**Uroporphyrinogen decarboxylase (NCU02771), Neurospora crassa**

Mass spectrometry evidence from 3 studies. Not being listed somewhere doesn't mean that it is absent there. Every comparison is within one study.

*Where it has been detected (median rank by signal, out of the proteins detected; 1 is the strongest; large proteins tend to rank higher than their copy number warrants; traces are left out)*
  cultured cells  no. 210 of 3200 (2 studies)
  mycelium  no. 820 of 3600 (1 study)
  conidia  no. 880 of 3600 (1 study)